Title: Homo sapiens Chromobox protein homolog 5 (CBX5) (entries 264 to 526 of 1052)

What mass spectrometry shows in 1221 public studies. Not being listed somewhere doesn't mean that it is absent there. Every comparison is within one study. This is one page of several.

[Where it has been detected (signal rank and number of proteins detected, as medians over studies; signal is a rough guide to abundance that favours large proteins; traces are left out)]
- peripheral blood leukocytes  rank 900 of 4100 (1 study)
- MM6 cells  rank 1100 of 5900 (1 study)
- HMy2.C1R cells  rank 1200 of 7700 (1 study)
- EOL-1 cells  rank 1100 of 5900 (1 study)
- A549-hACE2 cells  rank 1200 of 6700 (1 study)
- BT-549 cells  rank 1100 of 5900 (4 studies, 570 to 2200)
- Ramos cells  rank 970 of 4500 (5 studies, 710 to 2600)
- H441 cells  rank 1300 of 7600 (3 studies, 350 to 1500)
- HD-MB03 cells  rank 960 of 4300 (2 studies, 540 to 1400)
- SiHa cells (Homo sapiens with Human papillomavirus type 16)  rank 910 of 3900 (1 study)
- A549-hACE2 cells (Homo sapiens with Severe acute respiratory syndrome coronavirus 2)  rank 1200 of 6700 (1 study)
- EBC-1 cells  rank 1000 of 5000 (2 studies, 720 to 1400)
- LS174T cells  rank 1000 of 4700 (2 studies, 600 to 1400)
- diffuse intrinsic pontine glioma cells  rank 750 of 2600 (1 study)
- OMM2.5 cells  rank 850 of 3400 (1 study)
- naive B cells  rank 850 of 3300 (2 studies, 610 to 1100)
- cortical organoids  rank 1000 of 4800 (5 studies, 250 to 1200)
- astrocytes (Homo sapiens with Severe acute respiratory syndrome coronavirus 2)  rank 1100 of 5600 (1 study)
- cortical neurons  rank 690 of 2200 (1 study)
- RPE1 cells  rank 930 of 3800 (4 studies, 690 to 1300)
- Capan-2 cells  rank 740 of 2400 (3 studies, 520 to 1200)
- RD cells (Homo sapiens with Enterovirus A71)  rank 770 of 2600 (1 study)
- glioblastoma cells  rank 1200 of 6400 (5 studies, 580 to 4300)
- H460 cells  rank 1000 of 4800 (2 studies, 720 to 1400)
- SK-N-SH cells (Homo sapiens with Japanese encephalitis virus)  rank 850 of 3200 (1 study)
- RMG-1 cells  rank 760 of 2500 (1 study)
- SKM-1 cells  rank 1200 of 6000 (1 study)
- CD4+ T cells  rank 1100 of 5200 (4 studies, 460 to 2000)
- SF188 cells  rank 800 of 2800 (1 study)
- NCI-H292 cells  rank 1200 of 6000 (1 study)
- skin tumor  rank 1200 of 6500 (1 study)
- low-grade serous ovarian carcinoma cell lines  rank 1100 of 5500 (1 study)
- SK-N-SH cells (Homo sapiens with West Nile virus)  rank 860 of 3200 (1 study)
- colon organoids  rank 1100 of 4800 (2 studies, 800 to 1300)
- RH36 cells  rank 1000 of 4300 (1 study)
- OCI-AML2 cells  rank 1100 of 5200 (2 studies)
- HT-1080 cells  rank 1100 of 5000 (5 studies, 620 to 2800)
- A431 cells  rank 1200 of 6200 (4 studies, 1100 to 2800)
- trophectoderm-like cells  rank 1500 of 8600 (1 study)
- A549 cells (Homo sapiens with Influenza A virus)  rank 1300 of 7100 (4 studies, 1100 to 1500)
- ovarian tumor  rank 1300 of 7300 (3 studies, 1200 to 3400)
- giant cell tumor of bone cells  rank 1300 of 7000 (1 study)
- jejunal enteroids  rank 1300 of 6700 (1 study)
- A549 cells (Homo sapiens with Severe acute respiratory syndrome coronavirus 2)  rank 1000 of 4100 (4 studies, 520 to 1400)
- imBMEP-A cells  rank 940 of 3500 (1 study)
- HFFF-TERT fibroblasts (Homo sapiens with Vaccinia virus)  rank 1300 of 6900 (2 studies, 1300 to 1400)
- A549-ACE2 cells  rank 1200 of 5700 (3 studies)
- T cells  rank 970 of 3700 (5 studies, 500 to 2200)
- MCF7-TR cells  rank 570 of 1300 (1 study)
- ChiPS4 cells  rank 990 of 3900 (1 study)
- HFFF-TERT fibroblasts  rank 1300 of 6900 (2 studies, 1300 to 1400)
- Huh7 cells (Homo sapiens with Poliovirus)  rank 680 of 1800 (1 study)
- aortic smooth muscle cells  rank 1200 of 5300 (1 study)
- SUIT-2 cells  rank 770 of 2300 (2 studies, 700 to 830)
- amniotic fluid cells  rank 840 of 2700 (1 study)
- C-28/I2 cells  rank 990 of 3800 (1 study)
- A673 cells  rank 1200 of 5900 (2 studies, 1100 to 1400)
- PL45 cells  rank 810 of 2500 (1 study)
- GSC456 glioblastoma stem cells  rank 1400 of 7000 (1 study)
- A549-ACE2 cells (Homo sapiens with Severe acute respiratory syndrome coronavirus 2)  rank 1200 of 5700 (3 studies, 1200 to 1400)
- 143B cells  rank 1100 of 4500 (1 study)
- KYSE-270 cells  rank 1500 of 8300 (1 study)
- urothelial cells  rank 1400 of 7500 (1 study)
- pancreatic duct-like organoids  rank 1200 of 5200 (2 studies, 550 to 1800)
- LNCaP AI cells  rank 1300 of 6700 (1 study)
- fibroblasts (Homo sapiens with Murine respirovirus)  rank 1400 of 7300 (1 study)
- Calu-3 cells (Homo sapiens with Severe acute respiratory syndrome coronavirus 2)  rank 1400 of 7400 (4 studies, 410 to 1500)
- AML cells  rank 1300 of 5800 (4 studies, 670 to 3100)
- mammary xenograft tumor (Homo sapiens with Mus musculus)  rank 1500 of 8100 (1 study)
- enteroids  rank 1300 of 6300 (1 study)
- urothelial cells (Homo sapiens with BK polyomavirus)  rank 1400 of 7500 (1 study)
- prostate cancer organoids  rank 1400 of 7100 (1 study)
- WM239A cells  rank 1400 of 7200 (1 study)
- SIG-M5 cells  rank 1300 of 5800 (1 study)
- Caco-2 cells (Homo sapiens with Severe acute respiratory syndrome coronavirus 2)  rank 1200 of 5100 (4 studies, 820 to 2400)
- chorionic villus  rank 430 of 680 (1 study)
- RPTEC/TERT1 cells  rank 970 of 3300 (2 studies, 810 to 1100)
- cervical squamous cell carcinoma cells  rank 1300 of 6300 (1 study)
- fibroblasts  rank 1400 of 6800 (5 studies, 600 to 2500)
- OMM2.3 cells  rank 970 of 3300 (1 study)
- C1R cells  rank 800 of 2200 (1 study)
- A1847 cells  rank 1100 of 4400 (1 study)
- SNU-387 cells  rank 1300 of 6300 (2 studies, 1300 to 1400)
- iPSC-derived macrophages  rank 1200 of 5300 (3 studies, 150 to 1600)
- SCC-25 cells  rank 980 of 3300 (1 study)
- LNCaP cells  rank 1200 of 5000 (8 studies, middle half 690 to 2100)
- Huh7 cells (Homo sapiens with Zika virus)  rank 730 of 1800 (1 study)
- SW48 cells  rank 1000 of 3400 (1 study)
- THP-1 macrophages (Homo sapiens with Vaccinia virus)  rank 1500 of 7200 (1 study)
- metastatic pancreatic ductal adenocarcinoma tumor  rank 1400 of 7000 (1 study)
- WPMY-1 cells  rank 960 of 3100 (1 study)
- OCI-AML3 cells  rank 1100 of 4300 (3 studies, 880 to 2700)
- QBI-293 cells  rank 1500 of 7000 (1 study)
- HL-60 cells  rank 1300 of 5400 (5 studies, 750 to 1500)
- CaOV3 cells  rank 1300 of 5000 (1 study)
- HCT-15 cells  rank 1400 of 5900 (2 studies, 320 to 2400)
- 1321N1 cells  rank 1800 of 11000 (1 study)
- BT-474 cells  rank 1400 of 5800 (4 studies, 520 to 2400)
- HEL cells  rank 1300 of 5500 (1 study)
- A549-ACE2 cells (Homo sapiens with Severe acute respiratory syndrome-related coronavirus)  rank 1300 of 5700 (1 study)
- HSB-2 cells  rank 1000 of 3300 (1 study)
- liver sinusoidal endothelial cells  rank 1500 of 6800 (1 study)
- 2102Ep cells  rank 1000 of 3200 (1 study)
- articular chondrocytes  rank 1500 of 7200 (1 study)
- blastocyst  rank 1400 of 5800 (1 study)
- NCI-H1568 cells  rank 1500 of 7200 (1 study)
- KURAMOCHI cells  rank 1300 of 5100 (1 study)
- intrahepatic cholangiocarcinoma cell lines  rank 930 of 2700 (1 study)
- low-density neutrophils  rank 1000 of 3200 (1 study)
- SK-N-BE(2) cells  rank 1500 of 6600 (2 studies, 560 to 2400)
- KG-1 cells  rank 1400 of 6000 (1 study)
- MEL202 R625G-DEG cells  rank 1600 of 7900 (1 study)
- A375 cells  rank 1400 of 5900 (14 studies, middle half 1100 to 1800)
- midbrain organoids  rank 1200 of 4400 (2 studies, 520 to 1900)
- KM12 cells  rank 1400 of 5500 (2 studies, 1200 to 1500)
- pericytes  rank 1500 of 6500 (1 study)
- Kasumi-1 cells  rank 1300 of 5200 (2 studies, 1100 to 1600)
- HT-29 cells  rank 1600 of 7100 (6 studies, 890 to 2100)
- 1411H cells  rank 860 of 2100 (1 study)
- myotubes  rank 1100 of 3500 (2 studies)
- KBM-7 cells  rank 1700 of 7500 (1 study)
- mammary epithelial and breast cancer cell lines  rank 1200 of 4300 (1 study)
- Huh7 xenograft tumor (Homo sapiens with Mus musculus)  rank 1300 of 4400 (1 study)
- luminal progenitor cells  rank 1500 of 5800 (1 study)
- 451Lu cells  rank 1200 of 4000 (1 study)
- JSQ-3 cells  rank 1100 of 3300 (1 study)
- HCT116 cells  rank 1400 of 5300 (31 studies, middle half 1100 to 2100)
- ovary  rank 1200 of 3600 (2 studies, 740 to 1600)
- microglia  rank 1600 of 7200 (1 study)
- Huh-7 Lunet cells  rank 1000 of 2700 (1 study)
- CD8+ T cells  rank 890 of 2100 (3 studies, 710 to 1300)
- AsPC-1 cells  rank 1300 of 4600 (2 studies, 1100 to 1600)
- LNCaP-abl cells  rank 840 of 1900 (1 study)
- hepatocyte-like cells  rank 1100 of 3300 (1 study)
- NCI-H2030 cells  rank 1500 of 5600 (2 studies, 1200 to 1700)
- endothelial colony forming cells  rank 1800 of 8300 (1 study)
- SNU-C5 cells (Homo sapiens with Escherichia coli)  rank 1900 of 9100 (1 study)
- cholangiocytes  rank 1700 of 7500 (1 study)
- CuFi-5 cells  rank 1200 of 3700 (1 study)
- JHOC-5 cells  rank 1700 of 6900 (2 studies, 1000 to 2300)
- VCaP cells  rank 1600 of 6300 (2 studies, 740 to 2400)
- osteoblasts  rank 1700 of 7100 (1 study)
- tumor interstitial fluid  rank 960 of 2200 (1 study)
- T24 cells  rank 1300 of 4400 (4 studies, 920 to 1800)
- NIH:OVCAR-3 cells  rank 1400 of 4900 (1 study)
- ECRF24 cells  rank 1200 of 3300 (1 study)
- differentiated neurons  rank 1200 of 3200 (1 study)
- U2OS cells  rank 1400 of 5000 (19 studies, middle half 850 to 1700)
- HPAF-II cells  rank 1300 of 3800 (2 studies, 1100 to 1400)
- MRC-5 cells  rank 1400 of 4700 (2 studies, 700 to 2100)
- SNU-C5 cells  rank 1800 of 8000 (1 study)
- cytotrophoblast progenitor cells  rank 1100 of 2900 (1 study)
- pancreatic cancer cells  rank 1600 of 6300 (3 studies, 610 to 1800)
- B cells  rank 1400 of 4400 (2 studies, 640 to 2100)
- tumor pericytes  rank 1600 of 5600 (1 study)
- differentiated neural progenitor cells  rank 1600 of 5900 (1 study)
- MelJuSo cells  rank 1500 of 5000 (2 studies, 1300 to 1700)
- A431/CCKBR cells  rank 1200 of 3500 (1 study)
- iPSC-derived astrocytes  rank 1700 of 6800 (4 studies, 750 to 3300)
- SUM159PT cells  rank 1600 of 5600 (5 studies, 980 to 2800)
- lung  rank 1800 of 7300 (4 studies, 1700 to 3400)
- synovial membrane  rank 1800 of 7000 (1 study)
- trophoblast stem cells  rank 1400 of 4400 (1 study)
- iPSC-derived skeletal muscle cells  rank 720 of 1200 (1 study)
- peripheral blood mononuclear cells  rank 1600 of 5900 (5 studies, 750 to 1900)
- H1299 cells  rank 1800 of 7300 (3 studies, 1100 to 3300)
- choroid plexus organoids  rank 1700 of 6300 (1 study)
- glioblastoma stem cells  rank 1200 of 2900 (2 studies, 780 to 1500)
- Expi293F cells  rank 1300 of 3400 (1 study)
- MDA-MB-231 cells  rank 1400 of 4200 (35 studies, middle half 1100 to 1900)
- neuroepithelial stem cells  rank 1200 of 3200 (1 study)
- HFF-1 cells  rank 1500 of 4700 (4 studies, 1000 to 1700)
- HPDE cells  rank 1100 of 2500 (1 study)
- PC-3 cells  rank 1800 of 6600 (8 studies, middle half 1600 to 2300)
- BJ-5ta cells  rank 1800 of 6400 (1 study)
- OKF6/TERT1 cells  rank 1400 of 4100 (1 study)
- epidermis  rank 1100 of 2600 (1 study)
- T47D cells  rank 1400 of 4300 (8 studies, middle half 1100 to 1600)
- tumor  rank 1800 of 6200 (1 study)
- Hs 578T cells  rank 1700 of 5800 (1 study)
- RKO cells  rank 1600 of 5200 (9 studies, middle half 1400 to 1900)
- cancer-associated fibroblasts  rank 1800 of 6700 (2 studies, 980 to 2700)
- tonsil  rank 1600 of 5000 (1 study)
- LN-229 cells  rank 1200 of 2900 (1 study)
- mesenchymal stem cells  rank 1800 of 6300 (3 studies, 1500 to 1900)
- chronic lymphocytic leukemia cells  rank 1400 of 3800 (3 studies, 1200 to 2000)
- KGN cells  rank 1500 of 4100 (3 studies, 1200 to 1600)
- internal thoracic artery endothelial cells  rank 1300 of 3000 (1 study)
- HPAC cells  rank 1100 of 2400 (3 studies, 760 to 1500)
- pancreatic islets  rank 1600 of 4700 (3 studies, 1200 to 2800)
- GP2d cells  rank 1800 of 6200 (1 study)
- breast  rank 1900 of 6600 (2 studies, 1600 to 2100)
- PC-3 and PC-3M cells  rank 1200 of 2600 (1 study)
- pancreatic neuroendocrine neoplasm  rank 1900 of 7000 (1 study)
- NCH82 cells  rank 1200 of 2600 (1 study)
- testis  rank 1800 of 5700 (1 study)
- synovial fibroblasts  rank 1500 of 4100 (2 studies, 780 to 2200)
- adipose-derived stem cells  rank 1300 of 3100 (1 study)
- U251 cells  rank 1700 of 5400 (3 studies, 1700 to 3000)
- PSN1 cells  rank 2200 of 8900 (1 study)
- HFFF-TERT fibroblasts (Homo sapiens with Human betaherpesvirus 5)  rank 2000 of 7000 (2 studies, 1300 to 2600)
- SW480 and SW620 cells  rank 1400 of 3700 (1 study)
- bone marrow leukemic blasts  rank 1100 of 2200 (1 study)
- OCI cells  rank 1300 of 2900 (1 study)
- MDA-MB-436 cells  rank 960 of 1600 (1 study)
- MCF10A cells  rank 1800 of 5600 (9 studies, middle half 1200 to 2100)
- LN-18 cells  rank 1100 of 2300 (1 study)
- H226 cells  rank 1300 of 3100 (1 study)
- dentate gyrus  rank 1700 of 4900 (1 study)
- OVSAHO cells  rank 1700 of 5000 (1 study)
- fibroblasts (Homo sapiens with human cytomegalovirus)  rank 2000 of 6600 (1 study)
- Hs 766T cells  rank 1200 of 2400 (2 studies, 1000 to 1300)
- astrocytes  rank 1500 of 4000 (3 studies, 770 to 2600)
- bone marrow mesenchymal progenitor cells  rank 1400 of 3500 (1 study)
- HepG2 cells  rank 2000 of 6400 (18 studies, middle half 1600 to 2300)
- hepatic progenitor cells  rank 1400 of 3400 (1 study)
- LPS141 cells  rank 2000 of 6600 (1 study)
- SW1463 cells  rank 2300 of 8600 (1 study)
- CHLA-266 cells  rank 1300 of 2700 (1 study)
- monocytes  rank 1400 of 3000 (3 studies, 1000 to 1500)
- LS180 cells  rank 2600 of 11000 (1 study)
- MD55A3 cells  rank 2200 of 7700 (1 study)
- Tig120 fibroblasts  rank 1500 of 3500 (1 study)
- AC16 cells  rank 2000 of 6500 (2 studies, 1000 to 3000)
- proximal tubular epithelial cells  rank 2000 of 6400 (1 study)
- lung adenocarcinoma cells  rank 2100 of 7100 (2 studies, 520 to 3700)
- ovarian carcinoma  rank 1700 of 4400 (1 study)
- H4 cells  rank 1800 of 5100 (1 study)
- NCI-H23 cells  rank 1900 of 5400 (2 studies, 1500 to 2300)
- OVCAR-8 cells  rank 2000 of 6300 (2 studies, 1600 to 2400)
- kidney tubular epithelial cells  rank 2400 of 9200 (1 study)
- lymph node  rank 1100 of 2000 (1 study)
- nasal epithelium ALI culture  rank 1700 of 4300 (1 study)
- SaOS-2 cells  rank 1900 of 5400 (2 studies, 800 to 3000)
- HCCLM3 cells  rank 2000 of 5800 (1 study)
- HPNE cells  rank 1800 of 4900 (1 study)
- NCI-H1650 cells  rank 1500 of 3300 (1 study)
- SK-BR-3 cells  rank 1900 of 5700 (2 studies, 210 to 3700)
- skin organoid epidermis  rank 2200 of 7100 (1 study)
- neutrophils  rank 1400 of 2900 (3 studies, 1400 to 1500)
- pancreatic β-like cell spheroids  rank 1300 of 2400 (1 study)
- dental pulp stem cells  rank 1700 of 4400 (1 study)
- UM-UC-3 cells  rank 1700 of 4100 (2 studies, 1300 to 2000)
- mesangial cells  rank 2200 of 6800 (1 study)
- MUTZ-3 cells  rank 1700 of 4200 (1 study)
- lung microvascular endothelial cells  rank 1800 of 4600 (1 study)
- paraganglioma  rank 1500 of 3500 (1 study)
- NCI-H838 cells  rank 1500 of 3100 (1 study)
- CFPAC-1 cells  rank 1200 of 2200 (2 studies, 1100 to 1300)
- EGI-1 cells  rank 2000 of 5800 (1 study)
- umbilical vein endothelial cells  rank 1700 of 4100 (6 studies, 560 to 3200)
- UMRC-2 cells  rank 1300 of 2400 (1 study)
- OECM-1 cells  rank 2200 of 6700 (1 study)
- epidermis of skin equivalent  rank 1600 of 3700 (1 study)
- cartilage chondrocytes  rank 1500 of 3100 (1 study)
- craniopharyngioma  rank 1600 of 3600 (1 study)
- 786-O cells  rank 1300 of 2200 (1 study)
- SCaBER cells  rank 2000 of 5400 (1 study)
- nasal epithelium ALI culture (Homo sapiens with Severe acute respiratory syndrome coronavirus 2)  rank 1800 of 4300 (1 study)
- colorectal tumor  rank 2100 of 6100 (3 studies, 1800 to 2300)
- OE33 cells  rank 1900 of 4600 (2 studies, 1600 to 2100)
- pelvis  rank 2000 of 5400 (1 study)
- granulosa cells  rank 1800 of 4000 (4 studies, 1200 to 2400)